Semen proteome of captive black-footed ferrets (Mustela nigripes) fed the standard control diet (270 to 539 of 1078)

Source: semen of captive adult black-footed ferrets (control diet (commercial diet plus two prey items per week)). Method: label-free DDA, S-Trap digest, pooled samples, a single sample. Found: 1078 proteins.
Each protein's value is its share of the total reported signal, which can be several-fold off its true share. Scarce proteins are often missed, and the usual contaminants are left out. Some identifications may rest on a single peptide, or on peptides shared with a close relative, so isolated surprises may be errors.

| gene or accession | protein name | share (%) |
| --- | --- | --- |
| XP_004762578.1 | uncharacterized protein C7orf31 homolog | 0.038 |
| XP_004749561.1 | carboxypeptidase N catalytic chain | 0.038 |
| XP_044926901.1 | disintegrin and metalloproteinase domain-containing protein 32 isoform X1 | 0.038 |
| XP_004760508.1 | beta-enolase isoform X1 | 0.038 |
| XP_044923079.1 | isocitrate dehydrogenase | 0.038 |
| XP_004761789.1 | T-complex protein 1 subunit zeta | 0.037 |
| XP_044924546.1 | ornithine aminotransferase, mitochondrial | 0.037 |
| XP_004742652.1 | tricarboxylate transport protein, mitochondrial | 0.037 |
| XP_004750799.1 | NADH dehydrogenase [ubiquinone] 1 beta subcomplex subunit 10 | 0.037 |
| XP_004749041.1 | NADPH:adrenodoxin oxidoreductase, mitochondrial isoform X2 | 0.037 |
| XP_044938993.1 | acyl-coenzyme A thioesterase THEM4 isoform X1 | 0.037 |
| XP_004770366.1 | secretoglobin family 1D member 2 | 0.037 |
| XP_004760765.1 | transmembrane protein 89 | 0.037 |
| XP_004766686.1 | prohibitin-2 | 0.036 |
| XP_004756022.1 | catalase | 0.036 |
| XP_004739872.1 | radial spoke head protein 9 homolog isoform X3 | 0.036 |
| XP_044932848.1 | protein FAM71E2 isoform X1 | 0.036 |
| XP_044921821.1 | glutathione S-transferase P | 0.035 |
| XP_004780440.1 | protein S100-A16 | 0.035 |
| XP_004771923.1 | glutathione S-transferase A4 isoform X2 | 0.035 |
| XP_004767770.1 | testis-expressed protein 101 isoform X2 | 0.035 |
| XP_012899684.1 | sperm head and tail associated protein-like | 0.035 |
| XP_004756693.2 | NADH dehydrogenase [ubiquinone] 1 beta subcomplex subunit 5, mitochondrial | 0.035 |
| XP_004773725.1 | four and a half LIM domains protein 1 isoform X3 | 0.035 |
| XP_004754140.1 | cystatin-F | 0.035 |
| XP_004765355.2 | mannose-binding protein C | 0.035 |
| XP_004765878.1 | annexin A8 | 0.035 |
| XP_004768942.1 | 14-3-3 protein zeta/delta | 0.034 |
| XP_004770070.2 | cofilin-1 isoform X1 | 0.034 |
| XP_004769221.1 | MICOS complex subunit MIC26 isoform X2 | 0.034 |
| XP_004751131.1 | thrombospondin-1 | 0.034 |
| XP_004781487.1 | cationic trypsin | 0.034 |
| XP_004755272.1 | protein-glutamine gamma-glutamyltransferase K isoform X1 | 0.034 |
| XP_004739050.1 | arginase-2, mitochondrial isoform X1 | 0.034 |
| XP_004744325.1 | testis, prostate and placenta-expressed protein | 0.034 |
| XP_004753318.1 | disintegrin and metalloproteinase domain-containing protein 1a-like | 0.033 |
| XP_004747818.1 | actin-like protein 7A | 0.033 |
| XP_004738009.2 | succinyl-CoA:3-ketoacid coenzyme A transferase 1, mitochondrial isoform X1 | 0.033 |
| XP_004766519.1 | cytochrome b-c1 complex subunit 9 isoform X1 | 0.032 |
| XP_004775636.1 | NADH dehydrogenase [ubiquinone] 1 alpha subcomplex subunit 8 | 0.032 |
| XP_004749287.2 | probable E3 ubiquitin-protein ligase MARCHF10 isoform X1 | 0.032 |
| XP_004758637.1 | ras-related protein Rab-2B | 0.032 |
| XP_004737529.1 | profilin-3 | 0.032 |
| XP_012915900.1 | uncharacterized protein LOC101670041 | 0.032 |
| XP_044925285.1 | calnexin | 0.032 |
| XP_004756381.1 | NADH-cytochrome b5 reductase 1 | 0.032 |
| XP_004757526.1 | T-complex protein 1 subunit theta isoform X2 | 0.032 |
| XP_004752236.1 | 3-ketoacyl-CoA thiolase, mitochondrial isoform X3 | 0.032 |
| XP_044940588.1 | fumarate hydratase, mitochondrial | 0.032 |
| XP_004775398.1 | arylsulfatase A | 0.032 |
| XP_004775894.1 | sodium/potassium-transporting ATPase subunit alpha-4 | 0.031 |
| XP_004766918.1 | beta-hexosaminidase subunit beta | 0.031 |
| XP_004747787.1 | protein NipSnap homolog 3A isoform X1 | 0.031 |
| XP_044922604.1 | cathepsin D | 0.031 |
| XP_012907999.2 | mucin-4 | 0.031 |
| XP_012915693.1 | synaptophysin-like protein 1 | 0.031 |
| XP_004747173.1 | fibronectin type III domain-containing protein 8 | 0.031 |
| XP_004741913.2 | hyaluronidase PH-20 | 0.031 |
| XP_004777595.1 | plastin-3 isoform X2 | 0.031 |
| XP_004776244.1 | F-box only protein 50 | 0.031 |
| XP_004738308.1 | deoxyribonuclease gamma | 0.031 |
| XP_044945282.1 | serine/threonine-protein phosphatase with EF-hands 1 | 0.031 |
| XP_012906586.1 | retroviral-like aspartic protease 1 | 0.03 |
| XP_004781339.1 | ubiquitin-like protein ISG15 | 0.03 |
| XP_004760428.1 | very long-chain specific acyl-CoA dehydrogenase, mitochondrial | 0.03 |
| XP_004757903.1 | fibrous sheath-interacting protein 2 isoform X2 | 0.03 |
| XP_004763790.1 | isocitrate dehydrogenase | 0.03 |
| XP_044925662.1 | galectin-3 | 0.03 |
| XP_004741728.1 | NADH dehydrogenase [ubiquinone] 1 beta subcomplex subunit 3 | 0.03 |
| XP_004750009.2 | ATP synthase subunit g, mitochondrial | 0.03 |
| XP_004750211.1 | sperm surface protein Sp17 isoform X1 | 0.029 |
| XP_004745705.1 | cytosolic non-specific dipeptidase isoform X1 | 0.029 |
| XP_004749261.2 | angiotensin-converting enzyme-like protein Ace3 isoform X1 | 0.029 |
| XP_004770360.2 | elongation factor 1-gamma | 0.029 |
| XP_004754815.1 | alpha-1-antitrypsin | 0.029 |
| XP_004771714.1 | ras-related protein Rab-11B | 0.029 |
| XP_044937122.1 | 4-trimethylaminobutyraldehyde dehydrogenase | 0.028 |
| XP_004780472.1 | methylmalonyl-CoA mutase, mitochondrial | 0.028 |
| XP_012915421.1 | cathepsin F isoform X1 | 0.028 |
| XP_004756985.1 | coiled-coil domain-containing protein 183 | 0.028 |
| XP_004762577.1 | cytochrome c | 0.028 |
| XP_044932708.1 | alpha-actinin-4 isoform X1 | 0.028 |
| XP_004780352.1 | EGF-containing fibulin-like extracellular matrix protein 1 isoform X1 | 0.028 |
| XP_044943757.1 | NADH dehydrogenase [ubiquinone] iron-sulfur protein 7, mitochondrial | 0.027 |
| XP_004758782.1 | peptidyl-prolyl cis-trans isomerase B | 0.027 |
| XP_004780965.2 | complement C4-A | 0.027 |
| XP_004739851.1 | heat shock protein HSP 90-beta | 0.027 |
| XP_004771933.1 | EF-hand domain-containing protein 1 isoform X1 | 0.027 |
| XP_004746688.2 | SUN domain-containing protein 5 isoform X1 | 0.027 |
| XP_004760515.1 | complement component 1 Q subcomponent-binding protein, mitochondrial | 0.027 |
| XP_044941812.1 | envoplakin isoform X1 | 0.026 |
| XP_004740263.1 | ectonucleotide pyrophosphatase/phosphodiesterase family member 3 | 0.026 |
| XP_004758426.1 | neuroplastin isoform X1 | 0.026 |
| XP_004746430.1 | mitochondrial import receptor subunit TOM34 | 0.026 |
| XP_004752125.1 | nucleobindin-2 isoform X1 | 0.026 |
| XP_004781035.1 | casein kinase II subunit beta isoform X1 | 0.026 |
| XP_004761001.1 | inositol-3-phosphate synthase 1 isoform X3 | 0.026 |
| XP_004780838.1 | transmembrane protein 210 | 0.025 |
| XP_004756748.1 | dimethylaniline monooxygenase | 0.025 |
| XP_004775397.1 | acrosin isoform X2 | 0.025 |
| XP_004746913.1 | alpha-2-antiplasmin | 0.025 |
| XP_004750349.1 | glycerophosphodiester phosphodiesterase 1 isoform X1 | 0.025 |
| XP_004771095.1 | disintegrin and metalloproteinase domain-containing protein 30 | 0.024 |
| XP_004738257.1 | choline dehydrogenase, mitochondrial | 0.024 |
| XP_004742758.1 | vesicle-associated membrane protein-associated protein A isoform X1 | 0.024 |
| XP_044930199.1 | glycosyl-phosphatidylinositol-anchored molecule-like protein | 0.024 |
| XP_004739536.1 | phosphoglycerate mutase 2 | 0.024 |
| XP_004739392.1 | NADH dehydrogenase [ubiquinone] 1 beta subcomplex subunit 1 | 0.024 |
| XP_004770485.2 | transcobalamin-1 isoform X1 | 0.024 |
| XP_004754000.1 | dynein light chain roadblock-type 2 | 0.024 |
| XP_004758607.1 | tubulin polymerization-promoting protein family member 2 | 0.024 |
| XP_044945151.1 | ferritin heavy chain-like | 0.023 |
| XP_044930004.1 | plectin isoform X1 | 0.023 |
| XP_004771223.2 | EF-hand calcium-binding domain-containing protein 6 isoform X2 | 0.023 |
| XP_012915451.1 | thioredoxin domain-containing protein 3 isoform X1 | 0.023 |
| XP_044942500.1 | NADH dehydrogenase [ubiquinone] iron-sulfur protein 2, mitochondrial | 0.023 |
| XP_044935590.1 | stabilizer of axonemal microtubules 1 | 0.023 |
| XP_004778136.2 | ATP synthase subunit delta, mitochondrial | 0.023 |
| XP_044939062.1 | extracellular matrix protein 1 | 0.023 |
| XP_004742534.1 | glutathione S-transferase theta-3 isoform X1 | 0.023 |
| XP_012905000.1 | ovostatin homolog 2 | 0.023 |
| XP_004763519.1 | NADH dehydrogenase [ubiquinone] 1 subunit C2 | 0.023 |
| XP_044941892.1 | electron transfer flavoprotein-ubiquinone oxidoreductase, mitochondrial | 0.023 |
| XP_044940706.1 | endoplasmin | 0.022 |
| XP_004757322.2 | protein Niban 2 | 0.022 |
| XP_044920667.1 | medium-chain specific acyl-CoA dehydrogenase, mitochondrial | 0.022 |
| XP_044936461.1 | spermatogenesis-associated protein 19, mitochondrial | 0.022 |
| XP_044927079.1 | dynein axonemal heavy chain 8 | 0.022 |
| XP_004748854.1 | dynein axonemal heavy chain 17 isoform X4 | 0.022 |
| XP_004781277.1 | 3-hydroxyacyl-CoA dehydrogenase type-2 | 0.022 |
| XP_044924896.1 | anthrax toxin receptor-like | 0.022 |
| XP_004752717.1 | endophilin-B1 isoform X3 | 0.022 |
| XP_044929750.1 | ATP synthase subunit e, mitochondrial-like | 0.021 |
| XP_004770367.1 | mammaglobin-A-like | 0.021 |
| XP_044944395.1 | sodium/potassium-transporting ATPase subunit beta-3 | 0.021 |
| XP_004753300.2 | aldehyde dehydrogenase, mitochondrial | 0.021 |
| XP_044934722.1 | glia-derived nexin | 0.021 |
| XP_004771652.2 | tubulin beta-4A chain | 0.021 |
| XP_012906173.2 | disintegrin and metalloproteinase domain-containing protein 29-like | 0.021 |
| XP_004768133.1 | dnaJ homolog subfamily B member 13 isoform X1 | 0.021 |
| XP_004741666.1 | probable inactive serine protease 58 isoform X1 | 0.021 |
| XP_004779495.2 | speriolin isoform X1 | 0.021 |
| XP_004756590.1 | actin-related protein T3 | 0.021 |
| XP_044923170.1 |  | 0.021 |
| XP_004755267.1 | dehydrogenase/reductase SDR family member 1 isoform X1 | 0.021 |
| XP_004757963.1 | ATP-dependent 6-phosphofructokinase, platelet type isoform X1 | 0.021 |
| XP_044939921.1 | postacrosomal sheath WW domain-binding protein | 0.02 |
| XP_012902828.1 | gelsolin isoform X3 | 0.02 |
| XP_004742771.1 | NADH dehydrogenase [ubiquinone] flavoprotein 2, mitochondrial isoform X1 | 0.02 |
| XP_004776726.1 | protein S100-A11 | 0.02 |
| XP_004763527.1 | lysosomal Pro-X carboxypeptidase | 0.02 |
| XP_004775657.1 | ras-related protein Rab-14 | 0.02 |
| XP_004743585.1 | NADH dehydrogenase [ubiquinone] 1 beta subcomplex subunit 9 isoform X1 | 0.02 |
| XP_044931911.1 | glucose-6-phosphate isomerase | 0.02 |
| XP_004767217.1 | kallikrein-11 | 0.02 |
| XP_004738678.1 | complex I assembly factor ACAD9, mitochondrial | 0.02 |
| XP_004758431.1 | TBC1 domain family member 21 | 0.02 |
| XP_004747837.1 | thioredoxin | 0.02 |
| XP_044942818.1 | tropomyosin alpha-3 chain isoform X6 | 0.02 |
| XP_044934141.1 | prostate stem cell antigen isoform X1 | 0.02 |
| XP_004765410.1 | NADH dehydrogenase [ubiquinone] 1 beta subcomplex subunit 6 | 0.02 |
| XP_012914710.1 | disintegrin and metalloproteinase domain-containing protein 2 isoform X1 | 0.02 |
| XP_044933823.1 | T-complex protein 1 subunit delta | 0.02 |
| XP_044943358.1 | patched domain-containing protein 3 | 0.02 |
| XP_004738247.2 | transketolase | 0.019 |
| XP_004778110.1 | receptor expression-enhancing protein 6 isoform X1 | 0.019 |
| XP_004757385.1 | endoplasmic reticulum chaperone BiP | 0.019 |
| XP_004745050.1 | cytochrome b-c1 complex subunit 8 | 0.019 |
| XP_004782033.1 | disintegrin and metalloproteinase domain-containing protein 29-like | 0.019 |
| XP_004761205.1 | coiled-coil domain-containing protein 105 | 0.019 |
| XP_004780155.1 | IQ domain-containing protein F1 | 0.019 |
| XP_004778596.1 | lamin | 0.019 |
| XP_004778959.1 | ADP-ribosylation factor 3 | 0.019 |
| XP_004746581.1 | cysteine desulfurase, mitochondrial isoform X2 | 0.019 |
| XP_044943342.1 | outer dynein arm-docking complex subunit 2 isoform X1 | 0.019 |
| XP_004781018.1 | lymphocyte antigen 6 complex locus protein | 0.019 |
| XP_004746414.1 | matrilin-4 isoform X2 | 0.019 |
| XP_004772973.1 | isocitrate dehydrogenase | 0.019 |
| XP_044936929.1 | plakophilin-1 | 0.019 |
| XP_004752083.1 | proteasome subunit alpha type-1 | 0.019 |
| XP_004744946.1 | polycystic kidney disease 2-like 2 protein isoform X1 | 0.018 |
| XP_044920490.1 | phosphate carrier protein, mitochondrial-like | 0.018 |
| XP_004751346.1 | beta-2-microglobulin | 0.018 |
| XP_004764333.1 | isocitrate dehydrogenase | 0.018 |
| XP_044931612.1 | enoyl-CoA hydratase, mitochondrial | 0.018 |
| XP_004751156.1 | isovaleryl-CoA dehydrogenase, mitochondrial | 0.018 |
| XP_044928908.1 | tubulin alpha-1B chain | 0.018 |
| XP_004756031.1 | pyruvate dehydrogenase protein X component, mitochondrial isoform X1 | 0.018 |
| XP_004737838.1 | SPARC isoform X1 | 0.018 |
| XP_004760227.1 | cilia- and flagella-associated protein 52 isoform X1 | 0.017 |
| XP_044943339.1 | casein kinase I isoform X1 | 0.017 |
| XP_004770559.1 | heat shock 70 kDa protein 13 isoform X1 | 0.017 |
| XP_004776097.1 | cylicin-1 isoform X1 | 0.017 |
| XP_004759606.1 | NADH dehydrogenase [ubiquinone] iron-sulfur protein 8, mitochondrial isoform X1 | 0.017 |
| XP_004746760.3 | beta-defensin 129 | 0.017 |
| XP_004752841.1 | cytochrome c oxidase subunit 7A2, mitochondrial | 0.017 |
| XP_044930602.1 | mitochondrial proton/calcium exchanger protein isoform X1 | 0.017 |
| XP_044936750.1 | spermatogenesis-associated protein 32 isoform X2 | 0.017 |
| XP_004777158.1 | phosphoglycerate kinase 1 | 0.017 |
| XP_004771004.1 | prominin-2 | 0.017 |
| XP_004747034.1 | protein PROCA1 isoform X1 | 0.017 |
| XP_004763446.1 | 3-hydroxyisobutyryl-CoA hydrolase, mitochondrial isoform X1 | 0.017 |
| XP_044932972.1 | epididymis-specific alpha-mannosidase-like | 0.017 |
| XP_004751914.2 | uncharacterized protein C10orf82 homolog | 0.017 |
| XP_004737857.2 | glutathione peroxidase 3 | 0.017 |
| XP_004772781.1 | outer dynein arm-docking complex subunit 4 isoform X2 | 0.017 |
| XP_004745654.2 | serpin B5 | 0.016 |
| XP_004776072.1 | dihydroxyacetone phosphate acyltransferase isoform X1 | 0.016 |
| XP_044930356.1 | ATP synthase subunit ATP5MJ, mitochondrial | 0.016 |
| XP_004781436.1 | protein FAM166C | 0.016 |
| XP_004761988.1 | peroxiredoxin-6 | 0.016 |
| XP_044939957.1 | choline transporter-like protein 2 | 0.016 |
| XP_004737915.1 | casein kinase I isoform X2 | 0.016 |
| XP_004782068.1 | protein FAM71C isoform X1 | 0.016 |
| XP_004780714.1 | cornifin-A | 0.016 |
| XP_044935992.1 | mitochondrial pyruvate carrier 1 | 0.016 |
| XP_044932185.1 | polyamine-modulated factor 1-binding protein 1 isoform X1 | 0.016 |
| XP_004828379.2 | axonemal dynein light intermediate polypeptide 1 | 0.016 |
| XP_044940299.1 | glutamine amidotransferase-like class 1 domain-containing protein 3A, mitochondrial | 0.015 |
| XP_004756414.1 | plasma membrane calcium-transporting ATPase 4 isoform X1 | 0.015 |
| XP_004771582.1 | lon protease homolog, mitochondrial | 0.015 |
| XP_004753297.1 | coiled-coil domain-containing protein 63 | 0.015 |
| XP_044921646.1 | immunoglobulin lambda-1 light chain isoform X1 | 0.015 |
| XP_004741576.1 | 6-phosphogluconate dehydrogenase, decarboxylating | 0.015 |
| XP_004765148.1 | cytochrome c oxidase subunit 6B1 | 0.015 |
| XP_004742133.1 | ras-related protein Rab-1A | 0.015 |
| XP_044944828.1 | serotransferrin | 0.015 |
| XP_004739051.1 | retinol dehydrogenase 11 isoform X1 | 0.015 |
| XP_012919684.1 | glutamine synthetase isoform X2 | 0.015 |
| XP_044930511.1 | fibrous sheath CABYR-binding protein | 0.014 |
| XP_012911351.1 | isocitrate dehydrogenase | 0.014 |
| XP_044919617.1 | vesicle-associated membrane protein 3 | 0.014 |
| XP_004770043.1 | cystatin-M | 0.014 |
| XP_004756245.1 | polymeric immunoglobulin receptor | 0.014 |
| XP_044922839.1 | protein mab-21-like 4 isoform X1 | 0.014 |
| XP_004781758.1 | proteasome subunit alpha type-4 | 0.014 |
| XP_004750184.1 | von Willebrand factor A domain-containing protein 5A isoform X1 | 0.014 |
| XP_004744842.1 | NADH dehydrogenase [ubiquinone] 1 alpha subcomplex subunit 2 isoform X2 | 0.014 |
| XP_044940368.1 | collagen alpha-1(III) chain-like | 0.014 |
| XP_004745262.1 | alpha-2-HS-glycoprotein isoform X1 | 0.014 |
| XP_004780450.1 | protein S100-A6 | 0.014 |
| XP_004764837.1 | phosphoethanolamine/phosphocholine phosphatase isoform X1 | 0.014 |
| XP_004767201.1 | SIGLEC family-like protein 1 | 0.014 |
| XP_004740787.1 | C-Myc-binding protein | 0.014 |
| XP_004760913.3 | testis-specific serine/threonine-protein kinase 6 | 0.014 |
| XP_044931007.1 | cytochrome P450 3A12 isoform X1 | 0.013 |
| XP_004744725.1 | serine protease inhibitor Kazal-type 1 | 0.013 |
| XP_004752460.1 | GLIPR1-like protein 2 | 0.013 |
| XP_004766526.1 | protein NipSnap homolog 1 | 0.013 |
| XP_012901421.2 | synaptic vesicle membrane protein VAT-1 homolog | 0.013 |
| XP_004747874.1 | hydroxysteroid dehydrogenase-like protein 2 | 0.013 |
| XP_044941622.1 | mitochondrial dicarboxylate carrier isoform X1 | 0.013 |
| XP_004746510.1 | protein-glutamine gamma-glutamyltransferase 2 | 0.013 |
| XP_004747992.1 | heat shock 70 kDa protein 4L isoform X1 | 0.013 |
| XP_004742113.1 | UTP--glucose-1-phosphate uridylyltransferase isoform X1 | 0.013 |
| XP_044931193.1 | 28S ribosomal protein S36, mitochondrial | 0.013 |
| XP_004742112.1 | malate dehydrogenase, cytoplasmic | 0.013 |
| XP_044923223.1 | UPF0235 protein C15orf40 homolog isoform X2 | 0.013 |
| XP_004780711.1 | involucrin isoform X2 | 0.013 |
| XP_044931063.1 | ras-related C3 botulinum toxin substrate 1 isoform X1 | 0.013 |
| XP_044934946.1 | Alstrom syndrome protein 1 isoform X1 | 0.013 |
| XP_004779589.2 | periostin isoform X2 | 0.012 |
| XP_004761871.1 | interferon alpha-1/2-like | 0.012 |
| XP_004748248.1 | all-trans-retinol dehydrogenase | 0.012 |
| XP_004760362.2 | uncharacterized protein SPEM3 | 0.012 |
| XP_044940950.1 | glycerol kinase | 0.012 |
| XP_004780453.1 | protein S100-A8 | 0.012 |
| XP_044945414.1 | EF-hand domain-containing family member C2 isoform X3 | 0.012 |
| XP_004760559.1 | tektin-1 | 0.012 |
| XP_004772264.1 | grpE protein homolog 1, mitochondrial isoform X1 | 0.012 |